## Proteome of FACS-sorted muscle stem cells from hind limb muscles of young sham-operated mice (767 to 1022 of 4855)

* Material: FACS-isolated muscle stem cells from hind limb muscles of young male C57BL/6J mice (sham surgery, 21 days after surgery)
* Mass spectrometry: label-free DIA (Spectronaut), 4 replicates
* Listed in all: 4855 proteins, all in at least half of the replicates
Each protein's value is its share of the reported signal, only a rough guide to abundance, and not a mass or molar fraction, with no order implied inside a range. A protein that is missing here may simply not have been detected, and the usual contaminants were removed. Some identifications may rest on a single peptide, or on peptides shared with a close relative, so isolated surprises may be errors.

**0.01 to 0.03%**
Abca8b (ABC-type organic anion transporter ABCA8B); Abhd14b (Putative protein-lysine deacylase ABHD14B); Acad9 (Complex I assembly factor ACAD9, mitochondrial); Aco1 (Cytoplasmic aconitate hydratase); Acot9 (Acyl-coenzyme A thioesterase 9, mitochondrial); Acp1 (Low molecular weight phosphotyrosine protein phosphatase); Acsf2 (Medium-chain acyl-CoA ligase ACSF2, mitochondrial); Actn3 (Alpha-actinin-3); Actr1b (Beta-centractin); Adamts5 (A disintegrin and metalloproteinase with thrombospondin motifs 5); Aifm1 (Apoptosis-inducing factor 1, mitochondrial); Ak1 (Adenylate kinase isoenzyme 1); Aldh3a2 (Aldehyde dehydrogenase family 3 member A2); Aldh4a1 (Delta-1-pyrroline-5-carboxylate dehydrogenase, mitochondrial).
Anp32e (Acidic leucine-rich nuclear phosphoprotein 32 family member E); Anpep (Aminopeptidase N); Anxa3 (Annexin A3); Anxa7 (Annexin A7); Ap2s1 (AP-2 complex subunit sigma); Arl6ip5 (PRA1 family protein 3); Arpc1b (Actin-related protein 2/3 complex subunit 1B); Arpc5 (Actin-related protein 2/3 complex subunit 5); Asph (Aspartyl/asparaginyl beta-hydroxylase); Atp1b1 (Sodium/potassium-transporting ATPase subunit beta-1); Atp2b1 (Plasma membrane calcium-transporting ATPase 1); Blmh (Bleomycin hydrolase); Btf3l4 (Transcription factor BTF3 homolog 4); Ca2 (Carbonic anhydrase 2).
Cacna2d1 (Voltage-dependent calcium channel subunit alpha-2/delta-1); Capg (Macrophage-capping protein); Capns1 (Calpain small subunit 1); Ccar1 (Cell division cycle and apoptosis regulator protein 1); Ccar2 (Cell cycle and apoptosis regulator protein 2); Cct2 (T-complex protein 1 subunit beta); Cct3 (T-complex protein 1 subunit gamma); Cd34 (Hematopoietic progenitor cell antigen CD34); Cd9 (CD9 antigen); Cdc37 (Hsp90 co-chaperone Cdc37); Cdc5l (Cell division cycle 5-like protein); Chmp4b (Charged multivesicular body protein 4b); Clic1 (Chloride intracellular channel protein 1); Cltb (Clathrin light chain B).
Cndp2 (Cytosolic non-specific dipeptidase); Copg1 (Coatomer subunit gamma-1); Copz1 (Coatomer subunit zeta-1); Cox5a (Cytochrome c oxidase subunit 5A, mitochondrial); Cox7a1 (Cytochrome c oxidase subunit 7A1, mitochondrial); Cpm (Carboxypeptidase M); Creb1 (Cyclic AMP-responsive element-binding protein 1); Cse1l (Exportin-2); Ctbp1 (C-terminal-binding protein 1); Ctnnd1 (Catenin delta-1); Ctsd (Cathepsin D); Cygb (Cytoglobin); Cyp20a1 (Cytochrome P450 20A1); D8Ertd738e (Leydig cell tumor 10 kDa protein homolog).
Dag1 (Dystroglycan 1); Dcps (m7GpppX diphosphatase); Ddt (D-dopachrome decarboxylase); Ddx39a (ATP-dependent RNA helicase DDX39A); Ddx6 (Probable ATP-dependent RNA helicase DDX6); Dhcr24 (Delta(24)-sterol reductase); Dhrs7 (Dehydrogenase/reductase SDR family member 7); Dkc1 (H/ACA ribonucleoprotein complex subunit DKC1); Dnajb6 (DnaJ homolog subfamily B member 6); Dpm1 (Dolichol-phosphate mannosyltransferase subunit 1); Ech1 (Delta(3,5)-Delta(2,4)-dienoyl-CoA isomerase, mitochondrial); Edf1 (Endothelial differentiation-related factor 1); Eef1b (Elongation factor 1-beta); Ehd3 (EH domain-containing protein 3).
Ehd4 (EH domain-containing protein 4); Eif1/Eif1b (Eukaryotic translation initiation factor 1); Eif1ax (Eukaryotic translation initiation factor 1A, X-chromosomal); Eif2a (Eukaryotic translation initiation factor 2A); Eif2s2 (Eukaryotic translation initiation factor 2 subunit 2); Eif3b (Eukaryotic translation initiation factor 3 subunit B); Eif3c (Eukaryotic translation initiation factor 3 subunit C); Eif3d (Eukaryotic translation initiation factor 3 subunit D); Eif3i (Eukaryotic translation initiation factor 3 subunit I); Eif3l (Eukaryotic translation initiation factor 3 subunit L); Entpd2 (Ectonucleoside triphosphate diphosphohydrolase 2); Ergic1 (Endoplasmic reticulum-Golgi intermediate compartment protein 1); Erp29 (Endoplasmic reticulum resident protein 29); Erp44 (Endoplasmic reticulum resident protein 44).
Etfdh (Electron transfer flavoprotein-ubiquinone oxidoreductase, mitochondrial); Fam98b (Protein FAM98B); Fkbp4 (Peptidyl-prolyl cis-trans isomerase FKBP4); Flnb (Filamin-B); Fth1 (Ferritin heavy chain); Gli1 (Zinc finger protein GLI1); Glod4 (Glyoxalase domain-containing protein 4); Glrx3 (Glutaredoxin-3); Glyr1 (Cytokine-like nuclear factor N-PAC); Gstm5 (Glutathione S-transferase Mu 5); Gucy1a1 (Guanylate cyclase soluble subunit alpha-1); Hcfc1 (Host cell factor 1); Hdgfl2 (Hepatoma-derived growth factor-related protein 2); Higd1b (HIG1 domain family member 1B).
Hm13 (Signal peptide peptidase); Hmgb3 (High mobility group protein B3); Hsd17b10 (3-hydroxyacyl-CoA dehydrogenase type-2); Hsd17b11 (Estradiol 17-beta-dehydrogenase 11); Hspa12a (Heat shock 70 kDa protein 12A); Hspa2 (Heat shock-related 70 kDa protein 2); Hspb1 (Heat shock protein beta-1); Iars2 (Isoleucine--tRNA ligase, mitochondrial); Idh3g (Isocitrate dehydrogenase [NAD] subunit gamma 1, mitochondrial); Iqgap1 (Ras GTPase-activating-like protein IQGAP1); Iqgap2 (Ras GTPase-activating-like protein IQGAP2); Jpt1 (Jupiter microtubule associated homolog 1); Kpna1 (Importin subunit alpha-5); Lemd2 (LEM domain-containing protein 2).
Lman1 (Protein ERGIC-53); Lonp1 (Lon protease homolog, mitochondrial); Lpp (Lipoma-preferred partner homolog); Lsm6 (U6 snRNA-associated Sm-like protein LSm6); Magoh (Protein mago nashi homolog); Maoa (Amine oxidase [flavin-containing] A); Map1lc3a (Microtubule-associated protein 1 light chain 3 alpha); Map2k3 (Dual specificity mitogen-activated protein kinase kinase 3); Mapre2 (Microtubule-associated protein RP/EB family member 2); Mapre3 (Microtubule-associated protein RP/EB family member 3); Marchf5 (E3 ubiquitin-protein ligase MARCHF5); Mat2b (Methionine adenosyltransferase 2 subunit beta); Mcam (Cell surface glycoprotein MUC18); Mcpt4 (Mast cell protease 4).
Mesd (LRP chaperone MESD); Metap2 (Methionine aminopeptidase 2); Mpc1 (Mitochondrial pyruvate carrier 1); mt-Nd2 (NADH-ubiquinone oxidoreductase chain 2); Mta2 (Metastasis-associated protein MTA2); Mtap (S-methyl-5'-thioadenosine phosphorylase); Mtdh (Protein LYRIC); Mthfd1 (C-1-tetrahydrofolate synthase, cytoplasmic); Mtpn (Myotrophin); Mtrex (Exosome RNA helicase MTR4); Mvp (Major vault protein); Mxra7 (Matrix-remodeling-associated protein 7); Myg1 (MYG1 exonuclease); Myh7b (Myosin-7B).
Myof (Myoferlin); Nap1l1 (Nucleosome assembly protein 1-like 1); Nap1l4 (Nucleosome assembly protein 1-like 4); Naxe (NAD(P)H-hydrate epimerase); Ndrg1 (Protein NDRG1); Ndufa2 (NADH dehydrogenase [ubiquinone] 1 alpha subcomplex subunit 2); Ndufab1 (Acyl carrier protein, mitochondrial); Ndufb11 (NADH dehydrogenase [ubiquinone] 1 beta subcomplex subunit 11, mitochondrial); Ndufb3 (NADH dehydrogenase [ubiquinone] 1 beta subcomplex subunit 3); Ndufb7 (NADH dehydrogenase [ubiquinone] 1 beta subcomplex subunit 7); Ndufb8 (NADH dehydrogenase [ubiquinone] 1 beta subcomplex subunit 8, mitochondrial); Ndufc2 (NADH dehydrogenase [ubiquinone] 1 subunit C2); Ndufs4 (NADH dehydrogenase [ubiquinone] iron-sulfur protein 4, mitochondrial); Ndufv2 (NADH dehydrogenase [ubiquinone] flavoprotein 2, mitochondrial).
Nedd4 (E3 ubiquitin-protein ligase NEDD4); Nfyb (Nuclear transcription factor Y subunit beta); Nipsnap2 (Protein NipSnap homolog 2); Nop58 (Nucleolar protein 58); Nsfl1c (NSFL1 cofactor p47); Nucb1 (Nucleobindin-1); Nudc (Nuclear migration protein nudC); Ostc (Oligosaccharyltransferase complex subunit OSTC); Pabpn1 (Polyadenylate-binding protein 2); Pafah1b1 (Platelet-activating factor acetylhydrolase IB subunit beta); Pafah1b2 (Platelet-activating factor acetylhydrolase IB subunit alpha2); Pak2 (Serine/threonine-protein kinase PAK 2); Pakap (PALM2-AKAP2 fusion protein); Palm3 (Paralemmin-3).
Pcca (Propionyl-CoA carboxylase alpha chain, mitochondrial); Pck2 (Phosphoenolpyruvate carboxykinase [GTP], mitochondrial); Pcnp (PEST proteolytic signal-containing nuclear protein); Pcyox1 (Prenylcysteine oxidase 1); Pdcd10 (Programmed cell death protein 10); Pdha1 (Pyruvate dehydrogenase E1 component subunit alpha, somatic form, mitochondrial); Pea15 (Astrocytic phosphoprotein PEA-15); Pgm1 (Phosphoglucomutase-1); Pla2g15 (Lysosomal phospholipase A and acyltransferase); Plec (Plectin); Pmm2 (Phosphomannomutase 2); Pnkp (Bifunctional polynucleotide phosphatase/kinase); Ppl (Periplakin); Ppp1cb (Serine/threonine-protein phosphatase PP1-beta catalytic subunit).
Ppp1r2 (Protein phosphatase inhibitor 2); Ppp2r2a (Serine/threonine-protein phosphatase 2A 55 kDa regulatory subunit B alpha isoform); Prdx4 (Peroxiredoxin-4); Prrx1 (Paired mesoderm homeobox protein 1); Psma2 (Proteasome subunit alpha type-2); Psma5 (Proteasome subunit alpha type-5); Psmb1 (Proteasome subunit beta type-1); Psmb4 (Proteasome subunit beta type-4); Psmc2 (26S proteasome regulatory subunit 7); Psmd1 (26S proteasome non-ATPase regulatory subunit 1); Psmd11 (26S proteasome non-ATPase regulatory subunit 11); Psmd12 (26S proteasome non-ATPase regulatory subunit 12); Psmd3 (26S proteasome non-ATPase regulatory subunit 3); Psmd8 (26S proteasome non-ATPase regulatory subunit 8).
Ptbp3 (Polypyrimidine tract-binding protein 3); Ptpa (Serine/threonine-protein phosphatase 2A activator); Pycr3 (Pyrroline-5-carboxylate reductase 3); Qdpr (Dihydropteridine reductase); Rab2a (Ras-related protein Rab-2A); Rab5b (Ras-related protein Rab-5B); Rab6b (Ras-related protein Rab-6B); Rad23a (UV excision repair protein RAD23 homolog A); Ranbp1 (Ran-specific GTPase-activating protein); Ranbp2 (E3 SUMO-protein ligase RanBP2); Rap1b (Ras-related protein Rap-1b); Rbm8a (RNA-binding protein 8A); Rbms1 (RNA-binding motif, single-stranded-interacting protein 1); Rcn1 (Reticulocalbin-1).
Rnps1 (RNA-binding protein with serine-rich domain 1); Rpl18a (Large ribosomal subunit protein eL20); Rpl30 (Large ribosomal subunit protein eL30); Rps10 (Small ribosomal subunit protein eS10); Rps21 (Small ribosomal subunit protein eS21); Rps24 (Small ribosomal subunit protein eS24); Rtn2 (Reticulon-2); Samhd1 (Deoxynucleoside triphosphate triphosphohydrolase SAMHD1); Sec61a1 (Protein transport protein Sec61 subunit alpha isoform 1); Sec61b (Protein transport protein Sec61 subunit beta); Serbp1 (SERPINE1 mRNA-binding protein 1); Sf3a3 (Splicing factor 3A subunit 3); Sgcg (Gamma-sarcoglycan); Slc25a11 (Mitochondrial 2-oxoglutarate/malate carrier protein).
Slc25a24 (Mitochondrial adenyl nucleotide antiporter SLC25A24); Smarca5 (SWI/SNF-related matrix-associated actin-dependent regulator of chromatin subfamily A member 5); Smarcc2 (SWI/SNF complex subunit SMARCC2); Smc1a (Structural maintenance of chromosomes protein 1A); Smu1 (WD40 repeat-containing protein SMU1); Snx1 (Sorting nexin-1); Snx6 (Sorting nexin-6); Spcs2 (Signal peptidase complex subunit 2); Srsf5 (Serine/arginine-rich splicing factor 5); Sspn (Sarcospan); Stt3a (Dolichyl-diphosphooligosaccharide--protein glycosyltransferase subunit STT3A); Sun2 (SUN domain-containing protein 2); Tcea1 (Transcription elongation factor A protein 1); Tcp1 (T-complex protein 1 subunit alpha).
Tgfb1i1 (Transforming growth factor beta-1-induced transcript 1 protein); Tgm2 (Protein-glutamine gamma-glutamyltransferase 2); Tle3 (Transducin-like enhancer protein 3); Tmed10 (Transmembrane emp24 domain-containing protein 10); Tnpo1 (Transportin-1); Tns2 (Tensin-2); Tor1aip1 (Torsin-1A-interacting protein 1); Tsn (Translin); Tuba1a (Tubulin alpha-1A chain); Tufm (Elongation factor Tu, mitochondrial); Txndc12 (Thioredoxin domain-containing protein 12); Txndc5 (Thioredoxin domain-containing protein 5); Txnl1 (Thioredoxin-like protein 1); U2af1 (Splicing factor U2AF 35 kDa subunit).
Uba1y (Ubiquitin-like modifier-activating enzyme 1 Y); Wdr5 (WD repeat-containing protein 5); Ybx1 (Y-box-binding protein 1); Ywhah (14-3-3 protein eta).